Title: Cytoplasmic tRNA 2-thiolation protein 1 (NCS6), Saccharomyces cerevisiae [P53088]

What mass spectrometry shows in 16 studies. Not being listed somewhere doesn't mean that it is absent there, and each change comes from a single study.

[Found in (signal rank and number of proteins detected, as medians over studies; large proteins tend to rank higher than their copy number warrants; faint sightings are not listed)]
* cultured cells | no. 2200 of 3900 (10 studies, middle half 1700 to 2400)

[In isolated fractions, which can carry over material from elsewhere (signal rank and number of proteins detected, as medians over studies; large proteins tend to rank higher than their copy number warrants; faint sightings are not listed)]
* cultured cells, chromatin | no. 1100 of 4000 (1 study)

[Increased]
* 30 min recovery vs YPE growth, wild type, in Saccharomyces cerevisiae cells: 1.8-fold (n=3)
* 2 h recovery vs YPE growth, wild type, in Saccharomyces cerevisiae cells: 2.1-fold (n=3)

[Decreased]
* tunicamycin (4 h) vs untreated, in wild-type Saccharomyces cerevisiae cells grown in SCD medium: 1.8-fold (n=4)
* 42 °C for 60 min vs 25 °C, Hsf1-depleted Msn2/4-deleted cells, in Saccharomyces cerevisiae cells: 2.1-fold (n=3)
* ethanol vs glucose as carbon source, wild type, in Saccharomyces cerevisiae cells: 1.5-fold (n=4)

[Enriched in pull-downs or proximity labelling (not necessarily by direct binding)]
* UV-crosslinked photoreactive cholesterol pull-down vs non-crosslinked control, in cytosol fraction of Saccharomyces cerevisiae enriched for sterol-binding proteins, captured with photoreactive clickable cholesterol: 2.3-fold (n=4)

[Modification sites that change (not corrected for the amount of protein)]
* S2 phosphorylation (P53088): rapamycin for 1 h vs untreated, in npr1 deletion cells, in Saccharomyces cerevisiae cells grown in synthetic dextrose complete medium: 2.1-fold lower (n=3)